# C-1-tetrahydrofolate synthase, cytoplasmic (Mthfd1), Mus musculus [Q922D8] (entries 1 to 274 of 548)

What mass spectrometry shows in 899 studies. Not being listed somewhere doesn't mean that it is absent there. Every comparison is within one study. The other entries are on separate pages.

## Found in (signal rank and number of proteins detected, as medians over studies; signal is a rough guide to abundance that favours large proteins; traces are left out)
reticulocytes; #16 of 2000 (1 study)
LLC cells; #51 of 5500 (1 study)
B16-F10 cells; #79 of 7400 (1 study)
preCFU-E bone marrow progenitors; #66 of 4400 (1 study)
alveolar type 2 cells; #63 of 3700 (1 study)
MH22a cells; #84 of 6300 (1 study)
type II pneumocytes; #47 of 1600 (1 study)
lymph node T cells; #110 of 7000 (1 study)
B16 cells; #100 of 5600 (1 study)
CLU177 cells; #97 of 4100 (1 study)
blood progenitor cells; #150 of 8300 (1 study)
gastruloids; #120 of 5000 (1 study)
Th2 cells; #150 of 7200 (2 studies, 59 to 230)
embryo head; #150 of 7400 (1 study)
spinal cord neural stem cells; #150 of 5400 (1 study)
ML-1 cells; #170 of 7000 (1 study)
pancreatic epithelial cells; #150 of 5400 (1 study)
KPK cells; #130 of 3700 (1 study)
liver; #150 of 4300 (99 studies, middle half 84 to 250)
LM3 cells; #180 of 5800 (1 study)
astrocytes; #190 of 6800 (2 studies, 170 to 220)
Ba/F3 cells; #170 of 4900 (3 studies, 140 to 300)
activated B cells; #230 of 7800 (2 studies, 200 to 270)
neocortex; #200 of 5100 (1 study)
anterior presomitic mesoderm; #240 of 7500 (1 study)
somites; #240 of 7500 (1 study)
preMegE bone marrow progenitors; #180 of 4200 (1 study)
skin fibroblasts; #200 of 5400 (1 study)
CGR8 cells; #220 of 6000 (1 study)
embryonic stem cells; #200 of 4900 (26 studies, middle half 120 to 300)
kidney tubules; #230 of 6100 (2 studies, 200 to 260)
activated splenocytes; #210 of 5000 (1 study)
posterior presomitic mesoderm; #260 of 7400 (1 study)
MutuDC cells; #240 of 6400 (1 study)
colon crypt stem cells; #120 of 1600 (1 study)
CT26 cells; #140 of 2100 (1 study)
spinal cord stem cell cultures; #220 of 4900 (1 study)
pancreatic islets; #230 of 5500 (7 studies, 61 to 410)
cytotoxic T cells; #250 of 6600 (5 studies, 220 to 360)
kidney cortex; #140 of 1800 (1 study)
retinal progenitor cells; #230 of 4700 (1 study)
embryo; #240 of 5400 (2 studies, 150 to 340)
N9 microglia; #270 of 6300 (1 study)
intestinal organoids; #230 of 4600 (3 studies, 170 to 270)
head; #260 of 5800 (1 study)
induced regulatory T cells; #210 of 3800 (1 study)
activated CD4+ T cells; #240 of 4600 (2 studies, 230 to 240)
spleen; #280 of 6300 (12 studies, middle half 220 to 420)
kidney; #240 of 4600 (29 studies, middle half 140 to 360)
γδT17 cells; #270 of 6100 (1 study)
lineage-negative bone marrow cells; #220 of 4000 (1 study)
muscle satellite cells; #180 of 2700 (1 study)
cortical cultures (Mus musculus with Human alphaherpesvirus 1); #230 of 4100 (1 study)
Hoxb8-FL cells; #190 of 2600 (1 study)
naive CD4+ T cells; #220 of 3500 (4 studies, 200 to 480)
CD8+ T cells; #310 of 6500 (15 studies, middle half 240 to 480)
immortalized macrophages; #230 of 3400 (2 studies, 220 to 240)
peripheral nerve; #210 of 2900 (1 study)
NCU10K cells; #240 of 3600 (1 study)
T-cell blasts; #250 of 4100 (1 study)
lung tumor; #280 of 5000 (2 studies, 180 to 380)
bone marrow pro/pre-B cells; #260 of 4200 (1 study)
pluripotent stem cells; #340 of 7000 (1 study)
BV-2 cells; #310 of 6000 (5 studies, 240 to 580)
nucleus pulposus; #260 of 4300 (1 study)
fibroblasts; #320 of 6400 (2 studies, 240 to 410)
Th17 cells; #280 of 4600 (2 studies, 220 to 330)
thalamus; #390 of 8800 (1 study)
submandibular gland; #260 of 3900 (1 study)
preosteoclasts; #320 of 5600 (1 study)
colon epithelial cells; #290 of 4700 (5 studies, 150 to 1200)
lung adenocarcinoma cells; #320 of 5500 (1 study)
late 2-cell embryo; #310 of 5200 (2 studies, 210 to 420)
cortical cultures; #280 of 4200 (1 study)
gastric epithelial cells; #290 of 4400 (1 study)
hepatocytes; #270 of 3600 (6 studies, 110 to 980)
distal colon; #350 of 6000 (1 study)
NIH-3T3 cells; #290 of 4300 (9 studies, middle half 260 to 360)
muscle; #270 of 3500 (3 studies, 210 to 350)
LSK hematopoietic stem and progenitor cells; #180 of 1500 (1 study)
dendritic cells; #110 of 560 (1 study)
late 1-cell embryo; #340 of 5200 (2 studies, 250 to 430)
E0771 cells; #360 of 6000 (1 study)
NSC-34 cells; #370 of 6300 (1 study)
MPC3 cells; #240 of 2500 (1 study)
pancreatic cancer organoids; #340 of 5100 (1 study)
cortical thymic epithelial cells; #260 of 2900 (1 study)
fetal liver HSPCs; #290 of 3800 (1 study)
T cells; #340 of 5100 (4 studies, 180 to 440)
AML cells; #370 of 5600 (1 study)
spermatogonia; #380 of 5900 (2 studies, 180 to 570)
proximal colon; #380 of 5900 (1 study)
BMA3.1A7 cells; #370 of 5500 (1 study)
RAW264.7 cells; #360 of 4900 (5 studies, 320 to 440)
blastocyst; #340 of 4200 (5 studies, 280 to 460)
Pfa1 cells; #330 of 4100 (1 study)
primary hepatocytes; #370 of 4900 (2 studies, 330 to 420)
MEF cells; #380 of 5100 (1 study)
colon absorptive progenitor cells; #220 of 1600 (1 study)
spleen T cells; #310 of 3300 (1 study)
cortical astrocytes; #330 of 3900 (2 studies, 260 to 410)
thymus; #480 of 7800 (3 studies, 280 to 580)
8-cell embryo; #240 of 1900 (4 studies, 140 to 390)
iKras PDAC cells; #390 of 5100 (1 study)
neuroblastoma tumor; #500 of 8200 (2 studies, 460 to 530)
bone marrow inflammatory monocytes; #460 of 6700 (1 study)
spleen B cells; #440 of 5900 (2 studies)
RIL-175 cells; #250 of 1900 (1 study)
CD4+ T cells; #450 of 6100 (9 studies, middle half 380 to 480)
cardiac endothelial cells; #270 of 2100 (1 study)
tenocytes; #460 of 6200 (1 study)
sublingual gland; #360 of 3900 (1 study)
abscess interface (Mus musculus with Staphylococcus aureus); #270 of 2200 (1 study)
lung fibroblasts; #490 of 7100 (1 study)
4-cell embryo; #250 of 1700 (4 studies, 140 to 390)
colonic mucus; #230 of 1500 (1 study)
mIMCD-3 cells; #420 of 5100 (2 studies, 360 to 490)
bEnd.3 cells; #440 of 5300 (2 studies, 380 to 490)
neural progenitor cells; #290 of 2400 (3 studies, 220 to 700)
colon epithelium (Mus musculus with Citrobacter rodentium); #480 of 6300 (1 study)
leukemia stem cells; #470 of 6100 (2 studies, 310 to 630)
natural killer cells; #410 of 4600 (2 studies, 370 to 450)
marginal zone B cells; #420 of 4900 (1 study)
kidney (Mus musculus with Mouse kidney parvovirus); #280 of 2100 (1 study)
splenic marginal zone B cells; #430 of 4900 (1 study)
MII oocytes; #380 of 3800 (4 studies, 250 to 540)
diaphragm; #480 of 6100 (1 study)
C2C12 cells; #480 of 6100 (2 studies, 430 to 520)
1-cell embryo; #280 of 2000 (2 studies, 270 to 280)
full-grown oocytes; #360 of 3200 (2 studies, 290 to 420)
blood basophils; #390 of 3700 (1 study)
forearm bone; #510 of 6400 (1 study)
naive CD8+ T cells; #440 of 4700 (2 studies, 340 to 540)
RAW264.7 cells (Mus musculus with Streptococcus suis); #340 of 2800 (1 study)
cortico-hippocampal neurons; #400 of 3800 (1 study)
B cells; #500 of 6000 (3 studies, 79 to 550)
lung tumor-derived cells; #280 of 1800 (1 study)
IMG microglial cells; #580 of 7700 (2 studies, 480 to 670)
Hoxb8 progenitor cells; #460 of 4800 (1 study)
cecum; #440 of 4200 (1 study)
neural stem cells; #400 of 3600 (4 studies, 220 to 520)
back skin; #400 of 3600 (1 study)
germinal vesicle oocytes; #410 of 3800 (2 studies, 340 to 490)
pelvis; #530 of 6100 (1 study)
femur; #530 of 6200 (1 study)
morula; #330 of 2400 (4 studies, 120 to 480)
2-cell embryo; #300 of 1800 (2 studies, 280 to 320)
pancreas; #490 of 4800 (4 studies, 140 to 570)
cortical neurons (Mus musculus with West Nile virus); #490 of 4800 (1 study)
hippocampal slice culture; #300 of 1800 (1 study)
bone marrow monocytes; #460 of 4100 (1 study)
immortalized bone marrow-derived macrophages; #480 of 4400 (5 studies, 250 to 850)
bone marrow neutrophils; #450 of 3700 (4 studies, 410 to 1300)
glomerulus; #470 of 4200 (5 studies, 180 to 1800)
mini-oocytes; #570 of 6000 (1 study)
colon enterocytes; #280 of 1500 (1 study)
metaphase II oocytes; #300 of 1600 (1 study)
prefrontal cortex; #550 of 5600 (4 studies, 310 to 1000)
small intestine; #530 of 5200 (3 studies, 340 to 960)
quadriceps muscle; #410 of 3100 (3 studies, 340 to 510)
ovary; #610 of 6900 (2 studies, 500 to 730)
glomeruli; #730 of 9700 (1 study)
calvaria; #500 of 4600 (1 study)
jejunum; #510 of 4500 (4 studies, 470 to 3300)
KP-1 cells; #460 of 3600 (1 study)
colon; #450 of 3400 (11 studies, middle half 400 to 590)
TtT/GF cells; #340 of 2000 (1 study)
subcutaneous adipose tissue; #610 of 6200 (2 studies, 350 to 870)
bone marrow; #400 of 2600 (5 studies, 250 to 560)
MIN6 cells; #590 of 5600 (2 studies, 370 to 810)
embryonic fibroblasts; #550 of 4800 (26 studies, middle half 350 to 920)
kidney abscess (Mus musculus with Staphylococcus aureus); #370 of 2100 (1 study)
colon (Mus musculus with Citrobacter rodentium); #550 of 4700 (1 study)
forebrain; #560 of 4700 (2 studies, 230 to 880)
reprogrammed hepatocytes; #510 of 3800 (1 study)
J774A.1 cells; #640 of 5900 (1 study)
tail tendon; #400 of 2300 (1 study)
activated T cells; #400 of 2300 (1 study)
hematopoietic progenitor cells; #680 of 6600 (1 study)
osteoclasts; #500 of 3400 (1 study)
stomach; #740 of 7700 (3 studies, 730 to 920)
lung; #630 of 5000 (22 studies, middle half 350 to 780)
cancer-associated fibroblasts; #670 of 5500 (1 study)
alveolar macrophages; #570 of 4000 (1 study)
pancreatic cancer cells; #760 of 7100 (1 study)
heart infarct border zone; #490 of 2900 (1 study)
muscle stem cells; #700 of 5900 (2 studies, 460 to 940)
small cell lung cancer cells; #700 of 5700 (1 study)
pericytes; #660 of 5000 (1 study)
visceral adipose tissue; #740 of 6300 (2 studies, 420 to 1100)
peritoneal exudate cells; #640 of 4700 (1 study)
lung neutrophils; #590 of 4000 (2 studies, 540 to 630)
pre-B cells; #510 of 3000 (2 studies, 210 to 820)
brainstem; #540 of 3300 (1 study)
large intestine; #810 of 7300 (1 study)
cortical neurons; #660 of 4900 (9 studies, middle half 460 to 800)
primary myoblasts; #680 of 5000 (2 studies, 380 to 980)
colon tuft cells; #280 of 830 (1 study)
oocytes; #440 of 2000 (8 studies, middle half 340 to 540)
Neuro-2a cells; #710 of 5200 (4 studies, 270 to 1100)
ventral tegmental area; #560 of 3200 (1 study)
AML12 cells; #630 of 4100 (3 studies, 340 to 680)
embryonic cerebral cortex; #780 of 6200 (2 studies, 570 to 990)
podocytes; #740 of 5500 (2 studies, 670 to 800)
small intestine epithelium; #660 of 4200 (2 studies, 490 to 820)
Paneth cells; #680 of 4600 (1 study)
dorsal root ganglion macrophages; #440 of 1900 (1 study)
bone marrow-derived macrophages; #680 of 4300 (12 studies, middle half 530 to 920)
spermatocytes; #870 of 7000 (1 study)
brown adipose tissue; #640 of 3800 (12 studies, middle half 540 to 1100)
liver sinusoidal endothelial cells; #850 of 6500 (1 study)
sciatic nerve; #780 of 5500 (6 studies, 160 to 1100)
Pfa1 embryonic fibroblasts; #460 of 1900 (1 study)
colon secretory progenitor cells; #360 of 1100 (1 study)
Y1 cells; #620 of 3400 (1 study)
lymph node fibroblastic reticular cells; #570 of 2800 (1 study)
GT1-7 cells; #660 of 3700 (1 study)
Paneth cells (Mus musculus with Salmonella enterica); #740 of 4600 (1 study)
intestine; #860 of 6000 (4 studies, 140 to 2100)
gastrocnemius muscle; #610 of 3100 (6 studies, 440 to 1000)
muscle-tendon junction; #640 of 3400 (1 study)
spinal cord macrophages; #1000 of 8400 (1 study)
rectus femoris muscle; #580 of 2700 (1 study)
cerebellum; #760 of 4500 (10 studies, middle half 730 to 970)
mammary tumor cells; #590 of 2800 (2 studies, 280 to 910)
hepatocellular carcinoma tumor; #380 of 1100 (1 study)
cardiac outflow tract; #900 of 6200 (1 study)
peritoneal mast cells; #780 of 4700 (1 study)
hematopoietic stem cells; #440 of 1500 (3 studies, 100 to 700)
extensor digitorum longus muscle; #660 of 3400 (2 studies, 600 to 720)
spinal cord; #670 of 3300 (5 studies, 450 to 860)
kidney glomerulus; #1100 of 8800 (1 study)
soleus muscle; #780 of 4200 (7 studies, 510 to 1400)
cornea (Mus musculus with Homo sapiens); #340 of 830 (1 study)
paw skin; #1000 of 6900 (2 studies, 990 to 1000)
EpH4 cells; #510 of 1800 (1 study)
intestinal epithelial cells; #1000 of 7300 (1 study)
cortical projection neurons; #470 of 1400 (1 study)
thoracic aorta; #1100 of 7900 (1 study)
lens fiber cells; #600 of 2300 (1 study)
triceps brachii muscle; #560 of 2000 (1 study)
primary neurons; #1200 of 9200 (1 study)
hippocampal neurons; #1100 of 7300 (2 studies, 1000 to 1100)
cardiomyocytes; #790 of 3900 (2 studies, 450 to 1100)
mast cells; #1000 of 6600 (1 study)
olfactory bulb; #770 of 3600 (3 studies, 690 to 1400)
adipose tissue; #1000 of 6500 (1 study)
brain; #860 of 4400 (44 studies, middle half 520 to 1100)
cochlea; #470 of 1300 (1 study)
forepaw; #770 of 3500 (1 study)
kidney medullary cells; #850 of 4200 (1 study)
cornea; #420 of 1000 (2 studies, 340 to 490)
lens; #740 of 3100 (2 studies, 710 to 760)
cerebral cortex; #900 of 4500 (15 studies, middle half 690 to 1400)
Hoxb8-derived macrophages; #970 of 5100 (2 studies, 880 to 1000)
striatum; #970 of 5100 (9 studies, middle half 800 to 1300)
hypothalamus; #850 of 3900 (9 studies, middle half 740 to 1400)
right atrium; #1000 of 5500 (2 studies, 680 to 1300)
midbrain; #980 of 5100 (1 study)
left atrium; #1000 of 5300 (2 studies, 680 to 1300)
inhibitory forebrain neurons; #850 of 3800 (1 study)
hippocampus; #900 of 4200 (44 studies, middle half 660 to 1200)
dorsal root ganglion; #1200 of 7900 (3 studies, 600 to 1700)
ileum; #560 of 1600 (3 studies, 380 to 700)
forebrain excitatory neurons; #960 of 4700 (1 study)
neural retina; #1100 of 6200 (2 studies, 780 to 1400)
epididymal white adipose tissue; #980 of 4800 (5 studies, 390 to 1200)
skin; #730 of 2600 (4 studies, 500 to 1400)
C2C12 myoblasts; #600 of 1700 (1 study)
aorta; #910 of 4000 (4 studies, 780 to 1100)
synovial fluid; #640 of 2000 (1 study)
testis; #1100 of 5500 (8 studies, middle half 840 to 1400)
skeletal muscle; #850 of 3300 (15 studies, middle half 350 to 990)
brain endothelial cells; #980 of 4300 (5 studies, 420 to 1400)